## Eml3 Echinoderm microtubule-associated protein-like 3 in Mus musculus

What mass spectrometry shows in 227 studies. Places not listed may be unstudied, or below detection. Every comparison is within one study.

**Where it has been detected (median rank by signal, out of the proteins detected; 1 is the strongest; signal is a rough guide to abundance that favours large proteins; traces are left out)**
induced regulatory T cells: #1100 of 3800 (1 study)
MutuDC cells: #1600 of 6400 (1 study)
glomeruli: #2100 of 9700 (1 study)
spleen B cells: #1700 of 5900 (2 studies, 1600 to 1800)
naive CD4+ T cells: #1500 of 4200 (2 studies, 1200 to 1800)
B cells: #1900 of 6000 (3 studies, 1400 to 2700)
bone marrow neutrophils: #1600 of 4200 (1 study)
bEnd.3 cells: #1900 of 5300 (2 studies, 1200 to 2500)
NSC-34 cells: #2100 of 6300 (1 study)
natural killer cells: #1800 of 4600 (1 study)
N9 microglia: #2200 of 6300 (1 study)
kidney glomerulus: #2600 of 8800 (1 study)
naive CD8+ T cells: #1900 of 4700 (2 studies)
activated B cells: #2500 of 7800 (2 studies, 2400 to 2600)
blood basophils: #1800 of 3700 (1 study)
AML cells: #2200 of 5600 (1 study)
neural retina: #2400 of 6200 (2 studies, 2100 to 2600)
retina: #2100 of 4500 (10 studies, middle half 1600 to 2400)
liver sinusoidal endothelial cells: #2500 of 6500 (1 study)
spinal cord macrophages: #2800 of 8400 (1 study)
AML12 cells: #2000 of 4100 (3 studies, 1400 to 3300)
liver endothelial cells: #2000 of 4100 (1 study)
lung neutrophils: #2000 of 4000 (2 studies, 1800 to 2100)
Th2 cells: #2700 of 7200 (2 studies, 2100 to 3300)
femur: #2500 of 6200 (1 study)
visceral adipose tissue: #3000 of 8700 (1 study)
mast cells: #2600 of 6600 (1 study)
cortical astrocytes: #2600 of 6500 (1 study)
subcutaneous adipose tissue: #3100 of 8700 (1 study)
bone marrow inflammatory monocytes: #2700 of 6700 (1 study)
pancreatic islets: #3000 of 8400 (3 studies, 2700 to 4800)
peritoneal mast cells: #2300 of 4700 (1 study)
CD8+ T cells: #2800 of 6800 (10 studies, middle half 2500 to 3300)
spleen: #2900 of 7500 (9 studies, middle half 2600 to 3300)
NCU10K cells: #2000 of 3600 (1 study)
Ba/F3 cells: #2500 of 5300 (2 studies, 2200 to 2800)
microglia: #2700 of 6300 (7 studies, 1200 to 3400)
forearm bone: #2700 of 6400 (1 study)
pelvis: #2700 of 6100 (1 study)
glomerular endothelial cells: #2200 of 4000 (1 study)
activated CD4+ T cells: #2500 of 4600 (2 studies, 2400 to 2500)
CD4+ T cells: #3100 of 7100 (7 studies, 1900 to 4100)
peritoneal exudate cells: #2600 of 4700 (1 study)
LM3 cells: #2800 of 5800 (1 study)
pancreatic cancer organoids: #2700 of 5100 (1 study)
mIMCD-3 cells: #2600 of 4700 (1 study)
iKras PDAC cells: #2700 of 5100 (1 study)
Hoxb8-derived neutrophils: #2400 of 3900 (1 study)
blood progenitor cells: #3500 of 8300 (1 study)
small cell lung cancer cells: #3000 of 5700 (1 study)
NIH-3T3 cells: #3100 of 6200 (2 studies, 1900 to 4300)
bone marrow-derived macrophages: #3100 of 6300 (5 studies, 2400 to 3700)
cytotoxic T cells: #3200 of 6600 (5 studies, 2800 to 3500)
podocytes: #2900 of 5500 (2 studies, 2100 to 3800)
skin fibroblasts: #2900 of 5400 (1 study)
peritoneal macrophages: #3300 of 6800 (1 study)
glomerulus: #3200 of 6300 (3 studies, 2900 to 3900)
bone marrow monocytes: #2600 of 4100 (1 study)
pancreas: #3600 of 7400 (2 studies, 3000 to 4100)
bone marrow: #3600 of 7600 (2 studies, 3300 to 3900)
testis: #4000 of 8900 (2 studies, 3300 to 4700)
E0771 cells: #3300 of 6000 (1 study)
RAW264.7 cells: #3200 of 5500 (2 studies, 2500 to 3800)
ovary: #3500 of 6900 (2 studies, 2300 to 4800)
alveolar macrophages: #2700 of 4000 (1 study)
preosteoclasts: #3200 of 5600 (1 study)
T cells: #3400 of 6100 (3 studies, 2600 to 3800)
lineage-negative bone marrow cells: #2700 of 4000 (1 study)
leukemia stem cells: #3400 of 6100 (2 studies, 2100 to 4600)
immortalized bone marrow-derived macrophages: #3500 of 6300 (1 study)
MIN6 cells: #4000 of 8300 (1 study)
splenic red pulp macrophages: #3500 of 6400 (1 study)
γδT17 cells: #3400 of 6100 (1 study)
Hepa 1-6 cells: #3500 of 6100 (2 studies, 2000 to 4900)
cultured microglia: #3700 of 7000 (1 study)
brown adipose tissue: #3400 of 6000 (3 studies, 2400 to 4000)
distal colon: #3400 of 6000 (1 study)
lung adenocarcinoma cells: #3300 of 5500 (1 study)
brain endothelial cells: #3600 of 6400 (2 studies, 3300 to 3900)
sciatic nerve: #3800 of 7000 (3 studies, 3100 to 3900)
IMG microglial cells: #4000 of 7700 (2 studies, 3300 to 4700)
proximal colon: #3500 of 5900 (1 study)
MH22a cells: #3600 of 6300 (1 study)
brain: #4000 of 7700 (4 studies, 3400 to 6500)
embryonic fibroblasts: #3900 of 6900 (9 studies, middle half 3300 to 3900)
thymus: #4200 of 7900 (2 studies, 4100 to 4200)
BV-2 cells: #4000 of 7100 (2 studies, 3900 to 4100)
blood myeloid cells: #3700 of 6000 (1 study)
hematopoietic progenitor cells: #3900 of 6600 (1 study)
tenocytes: #3800 of 6200 (1 study)
stomach: #4200 of 7700 (3 studies, 3800 to 5100)
paw skin: #4000 of 6900 (2 studies, 3600 to 4400)
somites: #4200 of 7500 (1 study)
forebrain: #4200 of 7600 (1 study)
kidney: #4200 of 7400 (7 studies, 2700 to 5400)
colon epithelial cells: #3800 of 6200 (2 studies, 3000 to 4700)
J774A.1 cells: #3700 of 5900 (1 study)
gonadal white adipocytes: #4300 of 7600 (1 study)
anterior presomitic mesoderm: #4200 of 7500 (1 study)
marginal zone B cells: #3400 of 4900 (1 study)
splenic marginal zone B cells: #3400 of 4900 (1 study)
ileum: #3800 of 6100 (1 study)
B16-F10 cells: #4200 of 7400 (1 study)
liver: #4000 of 6500 (20 studies, middle half 3200 to 4300)
subcutaneous white adipose tissue: #3800 of 6100 (3 studies, 2600 to 4600)
gonadal adipose tissue: #3900 of 6400 (1 study)
lung: #4100 of 6800 (10 studies, middle half 3600 to 4600)
Th17 cells: #3900 of 6000 (1 study)
kidney tubules: #4100 of 6600 (1 study)
muscle stem cells: #4200 of 6900 (1 study)
fibroblasts: #4500 of 7900 (1 study)
epididymal white adipose tissue: #4200 of 6700 (2 studies, 3900 to 4600)
pancreatic cancer cells: #4300 of 7100 (1 study)
posterior presomitic mesoderm: #4400 of 7400 (1 study)
lymph node T cells: #4400 of 7000 (1 study)
ML-1 cells: #4500 of 7000 (1 study)
thoracic aorta: #4800 of 7900 (1 study)
large intestine: #4700 of 7300 (1 study)
embryonic stem cells: #4700 of 7200 (1 study)
colon: #5000 of 8200 (4 studies, 3000 to 6700)
adipose tissue: #4500 of 6500 (1 study)
spermatocytes: #4700 of 7000 (1 study)
dorsal root ganglion: #5400 of 8800 (2 studies, 5100 to 5600)
cerebellum: #4700 of 6900 (1 study)
hepatoma cells: #5300 of 8600 (1 study)

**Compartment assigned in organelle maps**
cytoplasm: liver

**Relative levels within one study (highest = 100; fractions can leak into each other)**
microglia 100, cultured microglia 54, BV-2 cells 47
sciatic nerve 100, paw skin 51, dorsal root ganglion 41, dorsal spinal cord 27
fractions of 4T1 cells: 2800 g pellet 100, large extracellular vesicles 85, small extracellular vesicles 45, blebbisomes 26, down to motile vesicles 8

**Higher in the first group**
cultured mouse cells with wild-type ZNG1; Beng50 vs untreated, wild-type cells: quantified only in WT Beng50 (n=4)
immortalized mouse embryonic fibroblasts; Lonp1 siRNA knockdown (48 h) vs non-targeting siRNA: quantified only in LONP1 KD (n=3)
epididymal visceral white adipose tissue of mice; 8 weeks high-fat diet vs 8 weeks regular chow: 3.3-fold (n=5)
epididymal visceral white adipose tissue of mice; 4 weeks high-fat diet then 4 weeks chow vs 8 weeks regular chow: 2.7-fold (n=5)
mouse embryonic stem cell-derived gastruloids; 96 h vs 0 h: quantified only in 96 h (n=3)
mouse embryonic stem cell-derived gastruloids; 120 h vs 0 h: quantified only in 120 h (n=3)
neutrophils differentiated from mouse Hoxb8 cells for 4 days vs mouse Hoxb8 cell-derived progenitors, before differentiation; day 4 neutrophils vs day 0 progenitors, control cells: 2-fold (n=3)
right ventricle of mice; Pkp2 conditional knockout vs control: 1.5-fold (n=5)

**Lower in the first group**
primary B cells from mouse lymph nodes, activated in culture; LPS + IL-4 stimulation vs naive: 2.2-fold (n=3)
primary B cells from mouse lymph nodes; activated vs naive: 2-fold (n=3)
CD19+ B cells sorted from lymph nodes of adult C57BL/6 mice; LPS and IL-4 (24 h) vs naive: 1.9-fold (n=3)
splenic CD23+ B cells from mice, purified and stimulated in vitro; TLR9 ligand added vs none, in wild-type B cells stimulated with anti-IgM and anti-CD40: 1.5-fold (n=4)
splenic CD23+ B cells from mice, purified and stimulated in vitro; TLR9 ligand added vs none, in Rock1 knockout B cells stimulated with anti-IgM and anti-CD40: 1.4-fold (n=4)
B cells purified from lymph nodes of adult C57BL/6 mice; anti-CD40 (40 h) vs naive: 4.9-fold (n=3)
B cells purified from lymph nodes of adult C57BL/6 mice; anti-CD40 + IL-4 (40 h) vs naive: 7.4-fold (n=3)
B cells purified from lymph nodes of adult C57BL/6 mice; anti-IgM (40 h) vs naive: 7.6-fold (n=3)
B cells purified from lymph nodes of adult C57BL/6 mice; anti-IgM + anti-CD40 (40 h) vs naive: 9.5-fold (n=3); this study has 2 more such comparisons
blood plasma of UM-HET3 mice; rapamycin vs control: 1.7-fold (n=26)
CD8+ T cells from wild-type mice; CD3/CD28 stimulation for 48 h vs not stimulated, Foxk1 knockout: 2.7-fold (n=4)
EpCAM+ colonic epithelial cells sorted from distal colon of C57BL/6 mice; wild-type C. rodentium-attached cells (6 dpi) vs uninfected: 1.7-fold (n=3)
EpCAM+ colonic epithelial cells sorted from distal colon of C57BL/6 mice; CRM12 C. rodentium-attached cells (6 dpi) vs uninfected: 1.8-fold (n=3)
mouse embryonic fibroblasts and early iPSC colonies during reprogramming with Yamanaka factors; CYLD-deficient vs wild-type, day 3 of reprogramming: 3.2-fold (n=3)
mouse embryonic fibroblasts and early iPSC colonies during reprogramming with Yamanaka factors; CYLD-deficient vs wild-type, day 4 of reprogramming: 2.1-fold (n=3)
mini-gut organoids grown in Matrigel from mouse Lgr5+ intestinal stem cells; differentiated (Wnt inhibition, IWP-2) vs crypt-like (Wnt stimulation, CHIR99021): quantified only in Crypt-like (n=3)
mouse embryonic fibroblast (MEF) cells; osmotic stress (sucrose 450 mosm/L, 24 h) vs control medium, both mock transfected: 2.2-fold (n=5)
mouse embryonic fibroblast (MEF) cells; osmotic stress (sucrose 450 mosm/L, 24 h) vs control medium, both Bpgm knockdown: 2.1-fold (n=5)
allograft tumors of mouse melanoma cells grown in C57BL/6 mice; Ndufs4 knockout vs non-targeting control: 1.3-fold (n=4)

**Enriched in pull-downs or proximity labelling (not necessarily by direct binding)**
pull-downs with biotinylated peptides from sciatic nerve axoplasm of mice; R3 peptide pull-down vs A3 control peptide pull-down: quantified only in R3 peptide (n=3)
immunoprecipitates from nuclear extracts of mouse testis; anti-PRDM9 antibody IP vs rabbit serum mock IP: 940-fold (n=3)

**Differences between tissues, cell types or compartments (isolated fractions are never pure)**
extracellular vesicles from mouse 4T1 breast cancer cells; MoVes vs large EVs: 12-fold lower (n=3)
Mus musculus; kidney vs brain: 1.4-fold higher (n=2)
Mus musculus; liver vs brain: 1.5-fold higher (n=2)
Mus musculus; thymus vs spleen: 7.1-fold lower (n=3)

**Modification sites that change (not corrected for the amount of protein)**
S157 phosphorylation (Q8VC03): ULK1/ULK2 double knockout mouse embryonic fibroblasts; HBSS starvation (1 h) vs fed DMEM, in ULK1-re-expressing cells: 1.6-fold higher (n=5)
S177 phosphorylation (Q8VC03): mouse 3T3-L1 adipocytes differentiated in culture; chronic insulin vs untreated, both insulin-stimulated: 3.2-fold lower (n=4)
S177 phosphorylation (Q8VC03): mouse Ba/F3 pro-B cells expressing JAK2; JAK2 V617F vs wild-type JAK2, both untreated: 2-fold lower (n=4)
S177 phosphorylation (Q8VC03): mouse embryonic stem cells grown in SILAC medium; etoposide (0.5 µM, 4 h) vs untreated: 1.7-fold higher (n=2)
S177 phosphorylation (UID27444): mouse IB10 embryonic stem cells; 0.1 Gy X-rays vs unirradiated, 0.5 h after irradiation: 1.8-fold lower (n=6)
S177 phosphorylation (Q8VC03): mouse NIH3T3 cell clones stably expressing human Erk1; day 3 vs day 1 after plating, Erk1 R84H: 4.6-fold lower (n=3)
S177 phosphorylation (Q8VC03): mouse NIH3T3 cell clones stably expressing human Erk1; BVD-523 vs no inhibitor, wild-type Erk1, day 3: 5.8-fold lower (n=3)
S177 phosphorylation (Q8VC03): mouse NIH3T3 cell clones stably expressing human Erk1; BVD-523 vs no inhibitor, Erk1 R84S, day 3: 5.8-fold lower (n=3)
S178 phosphorylation (Q8VC03): Erk1-knockout, Erk2-null mouse embryonic stem cells expressing analogue-sensitive Erk2 Q103A and inducible cRAF-ErT2; 4OHT induction of cRAF-ErT2 (2 h) vs non-induced, both with DMSO: 2.4-fold higher (n=3)
S199 phosphorylation (Q8VC03): 3T3-L1 adipocytes differentiated in culture from fibroblasts; insulin stimulation vs no insulin, both untreated: 3.3-fold higher (n=4)
S199 phosphorylation (Q8VC03): mouse 3T3-L1 adipocytes differentiated in culture; insulin (100 nM, 10 min) vs no insulin, in control cells: 3.5-fold higher (n=6)
S199 phosphorylation (Q8VC03): mouse 3T3-L1 adipocytes differentiated in culture; insulin (100 nM, 10 min) vs no insulin, in dexamethasone-treated cells: 7.7-fold higher (n=4)
S199 phosphorylation (Q8VC03): mouse 3T3-L1 adipocytes differentiated in culture; insulin (100 nM, 10 min) vs no insulin, in MPQ-treated cells: 4-fold higher (n=4)
S199 phosphorylation (Q8VC03): mouse 3T3-L1 adipocytes differentiated in culture; insulin (100 nM, 10 min) vs no insulin, in antimycin A-treated cells: 2.5-fold higher (n=4); this study has 4 more such comparisons
S199 phosphorylation (Q8VC03): mouse Ba/F3 pro-B cells expressing JAK2; EPO vs untreated, wild-type JAK2: 1.9-fold higher (n=4)
S199 phosphorylation (Q8VC03): ULK1/ULK2 double knockout mouse embryonic fibroblasts; HBSS starvation (1 h) vs fed DMEM, in ULK1-re-expressing cells: 1.6-fold lower (n=5)